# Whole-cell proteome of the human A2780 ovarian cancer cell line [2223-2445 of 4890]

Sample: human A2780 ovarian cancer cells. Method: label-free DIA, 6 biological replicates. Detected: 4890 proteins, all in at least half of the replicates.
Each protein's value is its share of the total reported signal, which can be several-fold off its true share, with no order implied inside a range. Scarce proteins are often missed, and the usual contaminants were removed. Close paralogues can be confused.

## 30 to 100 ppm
ABCB10 (ATP-binding cassette sub-family B member 10, mitochondrial) [Q9NRK6]; ABCC1 (Multidrug resistance-associated protein 1) [P33527]; ABCD3 (ATP-binding cassette sub-family D member 3) [P28288]; ABT1 (Activator of basal transcription 1) [Q9ULW3]; ACY1 (Aminoacylase-1) [Q03154]; ACYP1 (Acylphosphatase-1) [P07311]; AFG2A (ATPase family gene 2 protein homolog A) [Q8NB90]; AGO2 (Protein argonaute-2) [Q9UKV8]; AK3 (GTP:AMP phosphotransferase AK3, mitochondrial) [Q9UIJ7]; ALDH4A1 (Delta-1-pyrroline-5-carboxylate dehydrogenase, mitochondrial) [P30038]; AMIGO2 (Amphoterin-induced protein 2) [Q86SJ2]; ANXA1 (Annexin A1) [P04083]; AP1G2 (AP-1 complex subunit gamma-like 2) [O75843]; AP2S1 (AP-2 complex subunit sigma) [P53680].
AP3S1 (AP-3 complex subunit sigma-1) [Q92572]; ARHGAP35 (Rho GTPase-activating protein 35) [Q9NRY4]; ARID3B (AT-rich interactive domain-containing protein 3B) [Q8IVW6]; ARL6IP5 (PRA1 family protein 3) [O75915]; ARMT1 (Damage-control phosphatase ARMT1) [Q9H993]; ASAH1 (Acid ceramidase) [Q13510]; ASCC3 (Activating signal cointegrator 1 complex subunit 3) [Q8N3C0]; ATXN2 (Ataxin-2) [Q99700]; BRD4 (Bromodomain-containing protein 4) [O60885]; C12orf57 (Protein C10) [Q99622]; C4A/C4B (Complement C4-A) [P0C0L4]; CA2 (Carbonic anhydrase 2) [P00918]; CARNMT1 (Carnosine N-methyltransferase) [Q8N4J0]; CBFB (Core-binding factor subunit beta) [Q13951].
CCDC22 (Coiled-coil domain-containing protein 22) [O60826]; CCDC50 (Coiled-coil domain-containing protein 50) [Q8IVM0]; CDK7 (Cyclin-dependent kinase 7) [P50613]; CFDP1 (Craniofacial development protein 1) [Q9UEE9]; CKS1B (Cyclin-dependent kinases regulatory subunit 1) [P61024]; COL3A1 (Collagen alpha-1(III) chain) [P02461]; COPS5 (COP9 signalosome complex subunit 5) [Q92905]; COX20 (Cytochrome c oxidase assembly protein COX20, mitochondrial) [Q5RI15]; COX6B1 (Cytochrome c oxidase subunit 6B1) [P14854]; CPNE1 (Copine-1) [Q99829]; CUL4A (Cullin-4A) [Q13619]; DBT (Lipoamide acyltransferase component of branched-chain alpha-keto acid dehydrogenase complex, mitochondrial) [P11182]; DDX41 (Probable ATP-dependent RNA helicase DDX41) [Q9UJV9]; DDX49 (Probable ATP-dependent RNA helicase DDX49) [Q9Y6V7].
DEGS1 (Sphingolipid delta(4)-desaturase DES1) [O15121]; DIDO1 (Death-inducer obliterator 1) [Q9BTC0]; DLX5 (Homeobox protein DLX-5) [P56178]; DNAJC10 (DnaJ homolog subfamily C member 10) [Q8IXB1]; DNAJC11 (DnaJ homolog subfamily C member 11) [Q9NVH1]; DPP3 (Dipeptidyl peptidase 3) [Q9NY33]; DTD1 (D-aminoacyl-tRNA deacylase 1) [Q8TEA8]; EARS2 (Nondiscriminating glutamyl-tRNA synthetase EARS2, mitochondrial) [Q5JPH6]; EHD1 (EH domain-containing protein 1) [Q9H4M9]; EIF2D (Eukaryotic translation initiation factor 2D) [P41214]; EIF4G3 (Eukaryotic translation initiation factor 4 gamma 3) [O43432]; EMC4 (ER membrane protein complex subunit 4) [Q5J8M3]; ENO3 (Beta-enolase) [P13929]; ERAP2 (Endoplasmic reticulum aminopeptidase 2) [Q6P179].
ERLIN2 (Erlin-2) [O94905]; EXOSC3 (Exosome complex component RRP40) [Q9NQT5]; EXOSC6 (Exosome complex component MTR3) [Q5RKV6]; FHOD1 (FH1/FH2 domain-containing protein 1) [Q9Y613]; FLNB (Filamin-B) [O75369]; FLOT1 (Flotillin-1) [O75955]; FMR1 (Fragile X messenger ribonucleoprotein 1) [Q06787]; GAMT (Guanidinoacetate N-methyltransferase) [Q14353]; GATB (Glutamyl-tRNA(Gln) amidotransferase subunit B, mitochondrial) [O75879]; GET4 (Golgi to ER traffic protein 4 homolog) [Q7L5D6]; GIGYF2 (GRB10-interacting GYF protein 2) [Q6Y7W6]; GINS3 (DNA replication complex GINS protein PSF3) [Q9BRX5]; GINS4 (DNA replication complex GINS protein SLD5) [Q9BRT9]; GIPC1 (PDZ domain-containing protein GIPC1) [O14908].
GLG1 (Golgi apparatus protein 1) [Q92896]; GLMN (Glomulin) [Q92990]; GLS (Glutaminase kidney isoform, mitochondrial) [O94925]; GNAI3 (Guanine nucleotide-binding protein G(i) subunit alpha-3) [P08754]; GSK3A (Glycogen synthase kinase-3 alpha) [P49840]; GTF3C5 (General transcription factor 3C polypeptide 5) [Q9Y5Q8]; HAPLN1 (Hyaluronan and proteoglycan link protein 1) [P10915]; HDHD5 (Haloacid dehalogenase-like hydrolase domain-containing 5) [Q9BXW7]; HNRNPH2 (Heterogeneous nuclear ribonucleoprotein H2) [P55795]; HSD17B7 (3-keto-steroid reductase/17-beta-hydroxysteroid dehydrogenase 7) [P56937]; HSDL2 (Hydroxysteroid dehydrogenase-like protein 2) [Q6YN16]; IDH3B (Isocitrate dehydrogenase [NAD] subunit beta, mitochondrial) [O43837]; IK (Protein Red) [Q13123]; ILKAP (Integrin-linked kinase-associated serine/threonine phosphatase 2C) [Q9H0C8].
IMPDH1 (Inosine-5'-monophosphate dehydrogenase 1) [P20839]; INTS1 (Integrator complex subunit 1) [Q8N201]; INTS3 (Integrator complex subunit 3) [Q68E01]; INTS9 (Integrator complex subunit 9) [Q9NV88]; ISOC1 (Isochorismatase domain-containing protein 1) [Q96CN7]; KRI1 (Protein KRI1 homolog) [Q8N9T8]; LCP1/PLS3 (Plastin-2) [P13796]; LIG3 (DNA ligase 3) [P49916]; LIMS1 (LIM and senescent cell antigen-like-containing domain protein 1) [P48059]; LIN28B (Protein lin-28 homolog B) [Q6ZN17]; LRP1 (Prolow-density lipoprotein receptor-related protein 1) [Q07954]; LRSAM1 (E3 ubiquitin-protein ligase LRSAM1) [Q6UWE0]; LSG1 (Large subunit GTPase 1 homolog) [Q9H089]; ME1 (NADP-dependent malic enzyme) [P48163].
MEAK7 (MTOR-associated protein MEAK7) [Q6P9B6]; MEMO1 (Protein MEMO1) [Q9Y316]; MMGT1 (ER membrane protein complex subunit 5) [Q8N4V1]; MON2 (Protein MON2 homolog) [Q7Z3U7]; MRM3 (rRNA methyltransferase 3, mitochondrial) [Q9HC36]; MRPL3 (Large ribosomal subunit protein uL3m) [P09001]; MRPL38 (Large ribosomal subunit protein mL38) [Q96DV4]; MRPL55 (Large ribosomal subunit protein mL55) [Q7Z7F7]; MRPL9 (Large ribosomal subunit protein bL9m) [Q9BYD2]; MRPS11 (Small ribosomal subunit protein uS11m) [P82912]; MTA1 (Metastasis-associated protein MTA1) [Q13330]; MTMR2 (Phosphatidylinositol-3,5-bisphosphate 3-phosphatase MTMR2) [Q13614]; MTX1 (Metaxin-1) [Q13505]; MVD (Diphosphomevalonate decarboxylase) [P53602].
NAGA (Alpha-N-acetylgalactosaminidase) [P17050]; NAPG (Gamma-soluble NSF attachment protein) [Q99747]; NCAM2 (Neural cell adhesion molecule 2) [O15394]; NDC1 (Nucleoporin NDC1) [Q9BTX1]; NDUFAB1 (Acyl carrier protein, mitochondrial) [O14561]; NDUFAF7 (Protein arginine methyltransferase NDUFAF7, mitochondrial) [Q7L592]; NEK9 (Serine/threonine-protein kinase Nek9) [Q8TD19]; NOL7 (U3 small nucleolar RNA-associated protein NOL7) [Q9UMY1]; NOP53 (Ribosome biogenesis protein NOP53) [Q9NZM5]; NRK (Nik-related protein kinase) [Q7Z2Y5]; NRM (Nurim) [Q8IXM6]; NUBP2 (Cytosolic Fe-S cluster assembly factor NUBP2) [Q9Y5Y2]; NUCB1 (Nucleobindin-1) [Q02818]; NUCB2 (Nucleobindin-2) [P80303].
NUDT2 (Bis(5'-nucleosyl)-tetraphosphatase [asymmetrical]) [P50583]; OGFOD1 (Prolyl 3-hydroxylase OGFOD1) [Q8N543]; OGFR (Opioid growth factor receptor) [Q9NZT2]; PAM16 (Mitochondrial import inner membrane translocase subunit TIM16) [Q9Y3D7]; PCYT2 (Ethanolamine-phosphate cytidylyltransferase) [Q99447]; PDCL (Phosducin-like protein) [Q13371]; PDS5A (Sister chromatid cohesion protein PDS5 homolog A) [Q29RF7]; PGS1 (CDP-diacylglycerol--glycerol-3-phosphate 3-phosphatidyltransferase, mitochondrial) [Q32NB8]; PIH1D1 (PIH1 domain-containing protein 1) [Q9NWS0]; PIN4 (Peptidyl-prolyl cis-trans isomerase NIMA-interacting 4) [Q9Y237]; PLCG1 (1-phosphatidylinositol 4,5-bisphosphate phosphodiesterase gamma-1) [P19174]; PLP2 (Proteolipid protein 2) [Q04941]; PNKP (Bifunctional polynucleotide phosphatase/kinase) [Q96T60]; PNO1 (RNA-binding protein PNO1) [Q9NRX1].
POLA1 (DNA polymerase alpha catalytic subunit) [P09884]; POLR2G (DNA-directed RNA polymerase II subunit RPB7) [P62487]; PPFIA1 (Liprin-alpha-1) [Q13136]; PPIF (Peptidyl-prolyl cis-trans isomerase F, mitochondrial) [P30405]; PPIL4 (Peptidyl-prolyl cis-trans isomerase-like 4) [Q8WUA2]; PPP4R3A (Serine/threonine-protein phosphatase 4 regulatory subunit 3A) [Q6IN85]; PRKAR2B (cAMP-dependent protein kinase type II-beta regulatory subunit) [P31323]; PRPF38B (Pre-mRNA-splicing factor 38B) [Q5VTL8]; PRPSAP2 (Phosphoribosyl pyrophosphate synthase-associated protein 2) [O60256]; PURA (Transcriptional activator protein Pur-alpha) [Q00577]; PYCR2 (Pyrroline-5-carboxylate reductase 2) [Q96C36]; PYM1 (Partner of Y14 and mago) [Q9BRP8]; QPCTL (Glutaminyl-peptide cyclotransferase-like protein) [Q9NXS2]; QTRT1 (Queuine tRNA-ribosyltransferase catalytic subunit 1) [Q9BXR0].
RAB27A (Ras-related protein Rab-27A) [P51159]; RAB3D (Ras-related protein Rab-3D) [O95716]; RAB9A (Ras-related protein Rab-9A) [P51151]; RANBP2 (E3 SUMO-protein ligase RanBP2) [P49792]; RBM12B (RNA-binding protein 12B) [Q8IXT5]; RCN2 (Reticulocalbin-2) [Q14257]; RCOR1 (REST corepressor 1) [Q9UKL0]; RCOR3/RCOR1 (REST corepressor 3) [Q9P2K3]; RDH13 (Retinol dehydrogenase 13) [Q8NBN7]; REXO2 (Oligoribonuclease, mitochondrial) [Q9Y3B8]; RHOA (Transforming protein RhoA) [P61586]; RMND5A (E3 ubiquitin-protein transferase RMND5A) [Q9H871]; ROCK1 (Rho-associated protein kinase 1) [Q13464]; RPL7L1 (Ribosomal protein uL30-like) [Q6DKI1].
RPP30 (Ribonuclease P protein subunit p30) [P78346]; RPRD2 (Regulation of nuclear pre-mRNA domain-containing protein 2) [Q5VT52]; RPS6KB1 (Ribosomal protein S6 kinase beta-1) [P23443]; RRS1 (Ribosome biogenesis regulatory protein homolog) [Q15050]; RUSF1 (RUS family member 1) [Q96GQ5]; SAP30BP (SAP30-binding protein) [Q9UHR5]; SCYL1 (N-terminal kinase-like protein) [Q96KG9]; SEC23B (Protein transport protein Sec23B) [Q15437]; SEC23IP (SEC23-interacting protein) [Q9Y6Y8]; SEC63 (Translocation protein SEC63 homolog) [Q9UGP8]; SEH1L (Nucleoporin SEH1) [Q96EE3]; SENP3 (Sentrin-specific protease 3) [Q9H4L4]; SEPTIN3 (Neuronal-specific septin-3) [Q9UH03]; SF3A2 (Splicing factor 3A subunit 2) [Q15428].
SIGMAR1 (Sigma non-opioid intracellular receptor 1) [Q99720]; SKIC3 (Superkiller complex protein 3) [Q6PGP7]; SKIC8 (Superkiller complex protein 8) [Q9GZS3]; SLC12A2 (Solute carrier family 12 member 2) [P55011]; SLC39A10 (Zinc transporter ZIP10) [Q9ULF5]; SLTM (SAFB-like transcription modulator) [Q9NWH9]; SMN1 (Survival motor neuron protein) [Q16637]; SPR (Sepiapterin reductase) [P35270]; SRPK2 (SRSF protein kinase 2) [P78362]; STAM2 (Signal transducing adapter molecule 2) [O75886]; SUCLG2 (Succinate--CoA ligase [GDP-forming] subunit beta, mitochondrial) [Q96I99]; SUDS3 (Sin3 histone deacetylase corepressor complex component SDS3) [Q9H7L9]; SUPV3L1 (ATP-dependent RNA helicase SUPV3L1, mitochondrial) [Q8IYB8]; TBL2 (Transducin beta-like protein 2) [Q9Y4P3].
THG1L (Probable tRNA(His) guanylyltransferase) [Q9NWX6]; THOC1 (THO complex subunit 1) [Q96FV9]; THOC6 (THO complex subunit 6) [Q86W42]; TIMM9 (Mitochondrial import inner membrane translocase subunit Tim9) [Q9Y5J7]; TMA16 (Translation machinery-associated protein 16) [Q96EY4]; TMX2 (Thioredoxin-related transmembrane protein 2) [Q9Y320]; TNPO3 (Transportin-3) [Q9Y5L0]; TSNAX (Translin-associated protein X) [Q99598]; TUBB3 (Tubulin beta-3 chain) [Q13509]; UBE2G2 (Ubiquitin-conjugating enzyme E2 G2) [P60604]; UBQLN1 (Ubiquilin-1) [Q9UMX0]; UNC45A (Protein unc-45 homolog A) [Q9H3U1]; USP8 (Ubiquitin carboxyl-terminal hydrolase 8) [P40818]; UTP3 (Something about silencing protein 10) [Q9NQZ2].
VKORC1 (Vitamin K epoxide reductase complex subunit 1) [Q9BQB6]; VKORC1L1 (Vitamin K epoxide reductase complex subunit 1-like protein 1) [Q8N0U8]; VMP1 (Vacuole membrane protein 1) [Q96GC9]; VPS35L (VPS35 endosomal protein-sorting factor-like) [Q7Z3J2]; WAPL (Wings apart-like protein homolog) [Q7Z5K2]; WDR11 (WD repeat-containing protein 11) [Q9BZH6]; WDR44 (WD repeat-containing protein 44) [Q5JSH3]; WDR5 (WD repeat-containing protein 5) [P61964]; XPO5 (Exportin-5) [Q9HAV4]; YIPF3 (Protein YIPF3) [Q9GZM5]; ZC3H4 (Zinc finger CCCH domain-containing protein 4) [Q9UPT8]; ZFAND6 (AN1-type zinc finger protein 6) [Q6FIF0]; ZNF384 (Zinc finger protein 384) [Q8TF68].